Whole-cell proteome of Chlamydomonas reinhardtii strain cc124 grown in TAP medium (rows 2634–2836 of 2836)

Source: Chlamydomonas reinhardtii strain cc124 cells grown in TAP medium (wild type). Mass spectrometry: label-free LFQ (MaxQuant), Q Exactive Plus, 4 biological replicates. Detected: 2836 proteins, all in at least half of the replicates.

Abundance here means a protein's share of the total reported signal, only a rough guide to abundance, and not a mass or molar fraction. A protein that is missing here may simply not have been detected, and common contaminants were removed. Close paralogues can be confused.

gene	description	abundance (ppm)
PHM1	Phosphoacetylglucosamine/phosphohexo mutase___(1 of 1) 5.4.2.3 - Phosphoacetylglucosamine mutase / N-acetylglucosamine-phosphate mutase	4.5
CHLRE_13g582201v5	(1 of 1) PTHR13622:SF8 - THIAMIN PYROPHOSPHOKINASE 1	4.5
CHLRE_12g547050v5	//unknown protein//	4.5
CHLRE_06g306400v5	(1 of 1) 4.4.1.14 - 1-aminocyclopropane-1-carboxylate synthase / S-adenosyl-L-methionine methylthioadenosine-lyase	4.5
IFT20	Intraflagellar transport protein 20___(1 of 1) K16473 - intraflagellar transport protein 20 (IFT20)	4.5
CHLRE_06g278203v5	(1 of 1) PTHR21551 - TOPOISOMERASE II-ASSOCIATED PROTEIN PAT1	4.5
CHLRE_10g465850v5	(1 of 1) K12572 - PAB-dependent poly(A)-specific ribonuclease subunit 3 (PAN3)	4.5
UPF1	UPF1-like RNA helicase, NMD protein___(1 of 1) PTHR10887:SF378 - REGULATOR OF NONSENSE TRANSCRIPTS 1 HOMOLOG	4.5
CFAP45	Cilia- and flagella-associated protein 45	4.5
CHLRE_06g293250v5	(1 of 2) K18272 - protein XRP2 (RP2)	4.4
CGL3	Conserved in the Green Lineage___(1 of 1) PTHR36347:SF1 - EXPRESSED PROTEIN	4.4
CGL146	Conserved in the Green Lineage	4.4
CHLRE_06g266900v5	(1 of 2) PF11998 - Protein of unknown function (DUF3493) (DUF3493)	4.4
CHLRE_03g204950v5	SAP domain-containing protein	4.3
COQ5B	Ubiquinone/menaquinone biosynthesis methyltransferase___(1 of 2) PTHR10108//PTHR10108:SF830 - METHYLTRANSFERASE // SUBFAMILY NOT NAMED	4.3
CHLRE_02g103050v5	(1 of 20) PTHR23083 - TETRATRICOPEPTIDE REPEAT PROTEIN, TPR	4.3
CHLRE_05g230600v5	(1 of 1) PTHR22870//PTHR22870:SF193 - REGULATOR OF CHROMOSOME CONDENSATION // SUBFAMILY NOT NAMED	4.3
CGLD26	Conserved in the Green Lineage and Diatoms	4.3
CHLRE_04g217800v5	//unknown protein//	4.3
ATX1	copper chaperone___(1 of 1) K07213 - copper chaperone (ATOX1, ATX1, copZ)	4.3
CHLRE_01g002350v5	(1 of 1) K04532 - amyloid beta precursor protein binding protein 1 (APPBP1)	4.3
CHLRE_16g664350v5	(1 of 1) PTHR10992//PTHR10992:SF752 - ALPHA/BETA HYDROLASE FOLD-CONTAINING PROTEIN // ALPHA/BETA-HYDROLASE-LIKE PROTEIN	4.2
MSH6	DNA mismatch repair protein, MutS homolog___(1 of 1) K08737 - DNA mismatch repair protein MSH6 (MSH6)	4.2
CHLRE_12g535350v5	//unknown protein//	4.2
CHLRE_04g212300v5	Phosphoprotein phosphatase 2C-related___(1 of 1) PTHR13832:SF224 - PROTEIN PHOSPHATASE 2C 70	4.2
CHLRE_06g298600v5	(1 of 17) PTHR13244 - ZINC FINGER MYND DOMAIN CONTAINING PROTEIN 10	4.2
CHLRE_13g578150v5	Regulator of ribonuclease activity___(1 of 1) 4.1.1.3 - Oxaloacetate decarboxylase / Oxaloacetate carboxy-lyase	4.2
TRX17	Thioredoxin___(1 of 2) KOG0907//KOG0910 - Thioredoxin // Thioredoxin-like protein	4.2
CHLRE_24g755497v5	(1 of 2) K05770 - benzodiazapine receptor (BZRP)	4.2
CHLRE_03g194250v5	(1 of 1) K05609 - ubiquitin carboxyl-terminal hydrolase L3	4.2
IFT80	Intraflagellar transport protein 80___(1 of 1) PTHR24098:SF0 - OSEG5	4.2
CHLRE_17g721600v5	(1 of 1) K12847 - U4/U6.U5 tri-snRNP-associated protein 2 (USP39, SAD1)	4.2
DCC1	Outer Arm Dynein Docking Complex 1	4.1
RRP43	Rrp42-like exosome component___(1 of 1) K12586 - exosome complex component RRP43 (RRP43, EXOSC8, OIP2)	4.1
CHLRE_03g148000v5	//unknown protein//	4.1
CHLRE_06g268450v5	(1 of 1) PTHR22850:SF85 - WD-40 REPEAT-CONTAINING PROTEIN MSI4-RELATED	4.1
CHLRE_15g641250v5	Calcineurin-like phosphoesterase family protein___(1 of 1) PTHR23056//PTHR23056:SF48 - CALCINEURIN B // SUBFAMILY NOT NAMED	4.1
CHLRE_13g568750v5	(1 of 1) K18667 - activating signal cointegrator complex subunit 2 (ASCC2)	4.1
CHLRE_07g351000v5	Protein with WW and FF domains___(1 of 1) K12821 - pre-mRNA-processing factor 40 (PRPF40, PRP40)	4
CHLRE_17g699900v5	Aldo/keto reductase___(1 of 2) PTHR11732:SF255 - ARYL-ALCOHOL DEHYDROGENASE YPL088W-RELATED	4
CHLRE_07g348500v5	//unknown protein//	4
CHLRE_04g217750v5	(1 of 1) PTHR16017:SF0 - WD REPEAT-CONTAINING PROTEIN 70	4
SPC25	Signal Peptidase, 25 kDa catalytic subunit___(1 of 1) K12947 - signal peptidase complex subunit 2 (SPCS2, SPC2)	4
CHLRE_13g587800v5	//unknown protein//	3.9
PFH11	Prolyl 4-hydroxylase 11___(1 of 2) PTHR10869//PTHR10869:SF79 - PROLYL 4-HYDROXYLASE ALPHA SUBUNIT // SUBFAMILY NOT NAMED	3.9
CKS1	Cyclin dependent kinase regulatory subunit___(1 of 1) K02219 - cyclin-dependent kinase regulatory subunit CKS1 (CKS1)	3.9
PLAP1	Plastid lipid associated protein___(1 of 16) PF04755 - PAP_fibrillin (PAP_fibrillin)	3.9
CHLRE_07g313302v5	(1 of 1) K03027 - DNA-directed RNA polymerases I and III subunit RPAC1 (RPC40, POLR1C)	3.9
CHLRE_06g278254v5	(1 of 1) K08832 - serine/threonine-protein kinase SRPK3	3.9
CHLRE_01g049550v5	//unknown protein//	3.9
CHI2	Chitinase-like hydrolase___(1 of 1) K17525 - chitinase domain-containing protein 1 (CHID1)	3.9
GIP1	Glyoxylate induced protein___(1 of 1) 3.5.3.26 - (S)-ureidoglycine aminohydrolase	3.9
CHLRE_10g430450v5	(1 of 1) 3.5.1.10 - Formyltetrahydrofolate deformylase / Formyltetrahydrofolate hydrolase	3.9
COG6	Component of oligomeric golgi complex___(1 of 1) PTHR21506 - COMPONENT OF OLIGOMERIC GOLGI COMPLEX 6	3.8
CUTA1	Copper-binding protein CutA___(1 of 1) K03926 - periplasmic divalent cation tolerance protein (cutA)	3.8
CHLRE_07g313250v5	(1 of 13) 3.6.3.25 - Sulfate-transporting ATPase	3.8
CHLRE_12g545300v5	(1 of 5) PF01417 - ENTH domain (ENTH)	3.8
CHLRE_06g278126v5	//unknown protein//	3.8
CHLRE_06g284650v5	Tyrosine specific protein phosphatases domain-containing protein	3.8
CHLRE_10g441450v5	(1 of 1) K14786 - protein KRI1 (KRI1)	3.8
IFT52	Intraflagellar transport protein 52___(1 of 1) PTHR12969 - NGD5/OSM-6/IFT52	3.8
CGL49	ARF/SAR superfamily small monomeric GTP binding protein___(1 of 1) K07977 - Arf/Sar family, other (ARF)	3.8
CHLRE_01g003200v5	(1 of 1) 1.1.1.179 - D-xylose 1-dehydrogenase (NADP(+)) / D-xylose-NADP dehydrogenase	3.7
CHLRE_10g448950v5	Exonuclease-Endonuclease-Phosphatase superfamily protein___(1 of 1) K18764 - nocturnin	3.7
CHLRE_02g108100v5	Peptidase M28 domain-containing protein	3.7
CHLRE_07g341100v5	//unknown protein//	3.7
CHLRE_06g278157v5	(1 of 1) 3.2.1.143 - Poly(ADP-ribose) glycohydrolase	3.7
CNX1G	Molybdenum cofactor biosynthesis protein___(1 of 2) 2.7.7.75 - Molybdopterin adenylyltransferase	3.6
MIN1	Mini-eyespot protein___(1 of 32) PF00168 - C2 domain (C2)	3.6
CHLRE_08g363700v5	(1 of 1) K18647 - acidic leucine-rich nuclear phosphoprotein 32 family member B (ANP32B)	3.6
CHLRE_12g546300v5	(1 of 1) PTHR16127//PTHR16127:SF13 - TAXILIN // PROTEIN T22C1.6	3.6
EFH1	EF-hand Calcium binding protein___(1 of 3) PF13202//PF13499 - EF hand (EF-hand_5) // EF-hand domain pair (EF-hand_7)	3.6
CHLRE_13g575850v5	(1 of 9) PTHR14194 - NITROGEN METABOLIC REGULATION PROTEIN NMR-RELATED	3.6
CGL54	Conserved in the Green Lineage___(1 of 1) PTHR34041//PTHR34041:SF3 - FAMILY NOT NAMED // PHOTOSYSTEM II D1 PRECURSOR PROCESSING PROTEIN PSB27-H2, CHLOROPLASTIC	3.5
CHLRE_12g540450v5	//unknown protein//	3.5
DRC11		3.5
CHLRE_12g522300v5	(1 of 1) KOG1909//KOG4308 - Ran GTPase-activating protein // LRR-containing protein	3.5
RSP4	Flagellar radial spoke protein 4	3.5
CHLRE_14g621300v5	(1 of 1) PTHR12375//PTHR12375:SF18 - RNA-BINDING PROTEIN LUC7-RELATED // LUC7-LIKE PROTEIN 3	3.5
DNJ35	DnaJ-like protein___(1 of 2) K09510 - DnaJ homolog subfamily B member 4 (DNAJB4)	3.5
PLAP2	Plastid lipid associated protein___(1 of 16) PF04755 - PAP_fibrillin (PAP_fibrillin)	3.4
FAP196	//unknown protein//	3.4
CHLRE_07g321750v5	//unknown protein//	3.4
CHLRE_10g439000v5	(1 of 3) 3.6.3.47 - Fatty-acyl-CoA-transporting ATPase	3.4
CHLRE_07g314100v5	(1 of 1) K14775 - ribosome biogenesis protein UTP30 (UTP30, RSL1D1)	3.3
HSLU1	ATP-dependent subunit of the HslUV protease___(1 of 2) K03667 - ATP-dependent HslUV protease ATP-binding subunit HslU (hslU)	3.3
VPS52	Subunit of GARP complex___(1 of 1) PTHR14190:SF7 - VACUOLAR PROTEIN SORTING-ASSOCIATED PROTEIN 52 HOMOLOG	3.3
CHLRE_16g672150v5	(1 of 1) K13165 - splicing factor, arginine/serine-rich 12 (SFRS12)	3.3
CHLRE_06g286000v5	//unknown protein//	3.3
CHLRE_12g527050v5	(1 of 7) PTHR23324 - SEC14 RELATED PROTEIN	3.3
CHLRE_01g042200v5	//unknown protein//	3.3
CHLRE_03g158950v5	(1 of 1) K12833 - pre-mRNA branch site protein p14 (SF3B14)	3.3
CHLRE_11g467708v5	//unknown protein//	3.2
CHLRE_02g142266v5	(1 of 2) K15747 - beta-ring hydroxylase (LUT5, CYP97A3)	3.2
CHLRE_13g588700v5	//unknown protein//	3.2
PGA2	1-acylglycerophosphocholine O-acyltransferase___(1 of 3) 2.3.1.25 - Plasmalogen synthase	3.2
HTA42	S-adenosyl-L-methionine-dependent methyltransferase___(1 of 1) 2.1.1.244 - Protein N-terminal methyltransferase	3.2
Cre06.g252700.t1.2	Splicing factor 3a, subunit 2___(1 of 1) K12826 - splicing factor 3A subunit 2 (SF3A2, SAP62)	3.2
CHLRE_10g443850v5	(1 of 1) PTHR11851:SF136 - PROTEIN YHJJ	3.2
CHLRE_13g590650v5	(1 of 1) PF07223 - Protein of unknown function (DUF1421) (DUF1421)	3.2
MCP6	Mitochondrial substrate carrier protein___(1 of 1) K15121 - solute carrier family 25, member 44 (SLC25A44)	3.2
CHLRE_01g070202v5	//unknown protein//	3.2
CHLRE_09g393650v5	(1 of 1) PF00069//PF01590 - Protein kinase domain (Pkinase) // GAF domain (GAF)	3.1
CHLRE_12g533100v5	(1 of 2) PF07452 - CHRD domain (CHRD)	3.1
CHLRE_12g537000v5	(1 of 1) PF02041 - Auxin binding protein (Auxin_BP)	3.1
CHLRE_02g113700v5	(1 of 1) PF02151//PF08755 - UvrB/uvrC motif (UVR) // Hemimethylated DNA-binding protein YccV like (YccV-like)	3.1
DOH1	Deoxyhypusine hydroxylase/monooxygenase___(1 of 1) 1.14.99.29 - Deoxyhypusine monooxygenase / DOHH	3.1
CHLRE_09g395600v5	(1 of 1) PTHR11702//PTHR11702:SF3 - DEVELOPMENTALLY REGULATED GTP-BINDING PROTEIN-RELATED // GTP-BINDING PROTEIN 10	3.1
CHLRE_11g480800v5	(1 of 1) K14773 - U3 small nucleolar RNA-associated protein 23 (UTP23)	3.1
DER1	DERLIN-1 involved in ER-associated degradation system___(1 of 2) K13989 - Derlin-2/3 (DERL2_3)	3.1
CHLRE_14g615450v5	//unknown protein//	3.1
CHLRE_16g676850v5	AAA+ ATPase domain-containing protein	2.9
CHLRE_03g200991v5	(1 of 1) K15262 - protein BCP1 (BCP1, BCCIP)	2.9
CHLRE_02g096400v5	(1 of 1) K18164 - NADH dehydrogenase [ubiquinone] 1 alpha subcomplex assembly factor 7 (NDUFAF7)	2.9
CHLRE_10g442950v5	(1 of 2) PF13483 - Beta-lactamase superfamily domain (Lactamase_B_3)	2.9
CHLRE_02g112750v5	(1 of 19) PTHR31251:SF1 - SQUAMOSA PROMOTER-BINDING-LIKE PROTEIN 10-RELATED	2.9
CHLRE_01g031050v5	(1 of 1) K15172 - transcription elongation factor SPT5 (SUPT5H, SPT5)	2.9
CHLRE_19g750147v5	//unknown protein//	2.9
UBC1	Ubiquitin-activating enzyme E1___(1 of 1) K10686 - ubiquitin-activating enzyme E1 C (UBE1C, UBA3)	2.9
SYP3	ER-Golgi Qa-SNARE protein, Syntaxin5/Syx5/Sed5/Syp3-family (Qa.II)___(1 of 1) K08490 - syntaxin 5 (STX5)	2.8
CHLRE_07g326200v5	//unknown protein//	2.8
CHLRE_06g265100v5	(1 of 2) PTHR19211//PTHR19211:SF45 - ATP-BINDING TRANSPORT PROTEIN-RELATED // ATP-BINDING CASSETTE SUB-FAMILY F MEMBER 3	2.7
CHLRE_16g695500v5	(1 of 2) PTHR23516:SF1 - MOLYBDATE-ANION TRANSPORTER	2.7
NCL11	OctotricoPeptide Repeat Protein___(1 of 85) PTHR21228 - FAST LEU-RICH DOMAIN-CONTAINING	2.7
CHLRE_11g467688v5	(1 of 1) 1.2.3.7 - Indole-3-acetaldehyde oxidase / Indoleacetaldehyde oxidase	2.7
TPR1	Tetratricopeptide-repeat protein protein___(1 of 1) PTHR10516:SF322 - OUTER ENVELOPE PROTEIN 61, CHLOROPLASTIC	2.7
CHLRE_14g627950v5	3-oxo-5-alpha-steroid 4-dehydrogenase family protein___(1 of 1) 1.3.1.22 - 3-oxo-5-alpha-steroid 4-dehydrogenase (NADP(+)) / Cholestenone 5-alpha-reductase	2.7
UMM6	UbiE/COQ5 methyltransferase family protein___(1 of 2) PTHR10108//PTHR10108:SF830 - METHYLTRANSFERASE // SUBFAMILY NOT NAMED	2.7
CHLRE_12g557252v5	(1 of 1) K18985 - engulfment and cell motility protein 2 (ELMO2, CED12A)	2.7
CHLRE_09g391838v5	(1 of 31) 3.1.1.3 - Triacylglycerol lipase / Triglyceride lipase	2.6
CHLRE_06g248800v5	(1 of 1) PF15341 - Ribosome biogenesis protein SLX9 (SLX9)	2.6
CHLRE_08g377200v5	SNF2-related DNA/RNA helicase___(1 of 1) K11643 - chromodomain-helicase-DNA-binding protein 4 (CHD4, MI2B)	2.6
CAH7	Carbonic anhydrase___(1 of 2) PTHR11002:SF13 - BETA CARBONIC ANHYDRASE 1	2.6
CHLRE_08g379450v5	(1 of 1) K01190 - beta-galactosidase (lacZ)	2.6
CHLRE_06g277050v5	(1 of 1) K14856 - protein SDA1 (SDA1, SDAD1)	2.6
CAT2	Catalase/peroxidase___(1 of 1) 1.11.1.21 - Catalase peroxidase	2.5
CHLRE_12g539750v5	(1 of 1) PF09649 - Histone chaperone domain CHZ (CHZ)	2.5
CPLD2	conserved expressed protein with hydrolase motif___(1 of 2) PTHR18901//PTHR18901:SF9 - 2-DEOXYGLUCOSE-6-PHOSPHATE PHOSPHATASE 2 // SUBFAMILY NOT NAMED	2.5
CHLRE_02g095133v5	(1 of 1) PTHR14194//PTHR14194:SF44 - NITROGEN METABOLIC REGULATION PROTEIN NMR-RELATED // SUBFAMILY NOT NAMED	2.5
Cre03.g152850.t1.2		2.5
TRN1	Importin beta___(1 of 1) K18752 - transportin-1 (TNPO1)	2.5
COG4	Component of oligomeric golgi complex___(1 of 1) PTHR24016:SF0 - CONSERVED OLIGOMERIC GOLGI COMPLEX SUBUNIT 4	2.5
COQ5A	Ubiquinone/menaquinone biosynthesis methyltransferase___(1 of 1) K06127 - 2-methoxy-6-polyprenyl-1,4-benzoquinol methylase (COQ5)	2.5
FAP97	Flagellar Associated Protein 97___(1 of 2) PF13879 - KIAA1430 homologue (KIAA1430)	2.4
CHLRE_02g107400v5	//unknown protein//	2.4
CHLRE_04g221250v5	(1 of 1) PF11378 - Protein of unknown function (DUF3181) (DUF3181)	2.4
CHLRE_13g564050v5	(1 of 1) PTHR37764:SF1 - MOG1/PSBP/DUF1795-LIKE PHOTOSYSTEM II REACTION CENTER PSBP FAMILY PROTEIN	2.4
CHLRE_16g662902v5	(1 of 1) K03754 - translation initiation factor eIF-2B subunit beta (EIF2B2)	2.4
CHLRE_16g648050v5	//unknown protein//	2.4
CHLRE_06g254600v5	//unknown protein//	2.3
CHLRE_07g319550v5	(1 of 1) PTHR14939//PTHR14939:SF5 - FAMILY NOT NAMED // F-BOX ONLY PROTEIN 22	2.3
ARC6		2.3
CHLRE_07g318702v5	(1 of 1) K11806 - WD repeat and SOF domain-containing protein 1 (WDSOF1)	2.3
CHLRE_12g506050v5	(1 of 1) K14408 - cleavage stimulation factor subunit 3 (CSTF3, RNA14)	2.3
UAF3	splicing factor U2AF 65 kDa subunit___(1 of 2) PTHR23139//PTHR23139:SF58 - RNA-BINDING PROTEIN // SUBFAMILY NOT NAMED	2.3
SRP1	Alpha Subunit of the SRP Receptor___(1 of 1) K13431 - signal recognition particle receptor subunit alpha (SRPR)	2.3
AOX1	Alternative oxidase___(1 of 2) PTHR31803//PTHR31803:SF3 - FAMILY NOT NAMED // ALTERNATIVE OXIDASE	2.3
FAP182	Flagellar Associated Protein 182___(1 of 2) PTHR20899:SF1 - UPF0691 PROTEIN C9ORF116	2.3
PHD1	Phosducin-like protein___(1 of 1) PTHR21148//PTHR21148:SF1 - PHOSDUCIN-RELATED // PHOSDUCIN-LIKE PROTEIN 3	2.3
FAP29	von Willebrand Factor Type A Domain Flagellar Associated Protein 29___(1 of 3) PTHR10338:SF110 - VON WILLEBRAND FACTOR A DOMAIN-CONTAINING PROTEIN 5A	2.3
CHLRE_17g730700v5	(1 of 1) 1.1.1.107 - Pyridoxal 4-dehydrogenase	2.2
UAP1	UDP-N-acetylglucosamine-pyrophosphorylase-related protein___(1 of 1) K00972 - UDP-N-acetylglucosamine/UDP-N-acetylgalactosamine diphosphorylase (UAP1)	2.2
PHR1	CPD photolyase, class II___(1 of 3) K01669 - deoxyribodipyrimidine photo-lyase	2.2
RAPTOR	Regulatory-associated protein of TOR___(1 of 1) K07204 - regulatory associated protein of mTOR (RAPTOR)	2.2
CHLRE_12g524500v5	Rubisco LSMT substrate-binding domain-containing protein	2.2
CHLRE_06g252100v5	(1 of 1) PTHR12389 - ZINC FINGER PROTEIN 294	2.1
CHLRE_07g315400v5	Uncharacterized protein	2.1
CHLRE_09g415600v5	(1 of 5) 3.2.1.3 - Glucan 1,4-alpha-glucosidase / Lysosomal alpha-glucosidase	2.1
PNO1	Pyridine nucleotide-disulphide oxidoreductase___(1 of 1) 1.6.3.3 - NADH oxidase (H(2)O(2)-forming) / H(2)O(2)-forming NADH oxidase	2.1
SUM1	Small ubiquitin-like modifier___(1 of 3) K12160 - small ubiquitin-related modifier (SUMO, SMT3)	2.1
CHLRE_10g466450v5	(1 of 16) KOG0131 - Splicing factor 3b, subunit 4	2.1
RFD1	Riboflavin metabolism-associated deaminase___(1 of 2) 3.5.4.26 - Diaminohydroxyphosphoribosylaminopyrimidine deaminase	2.1
CHLRE_10g448051v5	(1 of 1) PTHR10174//PTHR10174:SF156 - RETINALDEHYDE BINDING PROTEIN-RELATED // SEC14P-LIKE PHOSPHATIDYLINOSITOL TRANSFER FAMILY PROTEIN	2
CHLRE_10g420400v5	(1 of 1) K14289 - exportin-5 (XPO5)	2
CHLRE_03g194300v5	(1 of 1) K18163 - NADH dehydrogenase [ubiquinone] 1 alpha subcomplex assembly factor 6 (NDUFAF6)	2
CHLRE_06g273250v5	Glycerol-3-phosphate acyltransferase___(1 of 1) K13506 - glycerol-3-phosphate O-acyltransferase 3/4 (GPAT3_4, AGPAT9, AGPAT6)	2
SRP19	Subunit of the Signal Recognition Particle___(1 of 1) K03105 - signal recognition particle subunit SRP19 (SRP19)	1.9
CHLRE_06g309717v5	(1 of 1) PTHR12735//PTHR12735:SF22 - BOLA-LIKE PROTEIN-RELATED // SUBFAMILY NOT NAMED	1.9
CHLRE_12g505650v5	//unknown protein//	1.9
CHLRE_03g204300v5	(1 of 546) 2.7.11.1 - Non-specific serine/threonine protein kinase / Threonine-specific protein kinase	1.8
FAP5	Flagellar Associated Protein 5___(1 of 2) PTHR19959//PTHR19959:SF147 - KINESIN LIGHT CHAIN // SUBFAMILY NOT NAMED	1.8
CHLRE_07g350950v5	//unknown protein//	1.7
CHLRE_08g360950v5	//unknown protein//	1.7
FDH1		1.7
CHLRE_03g159950v5	(1 of 1) K14788 - ribosome biogenesis protein ENP2 (NOL10, ENP2)	1.7
CHLRE_12g502050v5	//unknown protein//	1.6
Cre09.g394880.t1.1	(1 of 1) K16810 - TBCC domain-containing protein 1 (TBCCD1)	1.6
CHLRE_14g632783v5	(1 of 1) K06634 - cyclin H (CCNH)	1.6
CHLRE_16g688190v5	(1 of 6) PTHR10527 - IMPORTIN BETA	1.6
CHLRE_03g182900v5	Uncharacterized protein	1.5
CHLRE_04g225750v5	(1 of 1) K18550 - IMP and pyridine-specific 5-nucleotidase (ISN1)	1.5
CHLRE_14g612000v5	(1 of 1) K17545 - serine/threonine-protein kinase ULK4	1.5
COG3	Component of oligomeric golgi complex___(1 of 1) PTHR13302 - CONSERVED OLIGOMERIC GOLGI COMPLEX COMPONENT 3	1.5
CHLRE_06g292100v5	(1 of 1) PTHR30222 - SPERMIDINE/PUTRESCINE-BINDING PERIPLASMIC PROTEIN	1.5
CHLRE_09g395650v5	(1 of 2) PF13806 - Rieske-like [2Fe-2S] domain (Rieske_2)	1.5
CHLRE_03g185300v5	Galactokinase___(1 of 1) 2.7.1.46 - L-arabinokinase	1.4
PLS1	Phospholipid scramblase___(1 of 1) PTHR23248//PTHR23248:SF9 - PHOSPHOLIPID SCRAMBLASE-RELATED // GH10494P-RELATED	1.3
CHLRE_17g706950v5	//unknown protein//	1.3
CHLRE_08g363874v5	(1 of 5) 2.7.9.4 - Alpha-glucan, water dikinase / Starch-related R1 protein	1.2
CHLRE_10g446900v5	(1 of 1) K12862 - pleiotropic regulator 1 (PLRG1, PRL1, PRP46)	1.2
CHLRE_17g743597v5	//unknown protein//	1
FAP56	Flagellar Associated Protein 56	0.99
CHLRE_09g394954v5	(1 of 1) K03975 - membrane-associated protein (dedA)	0.67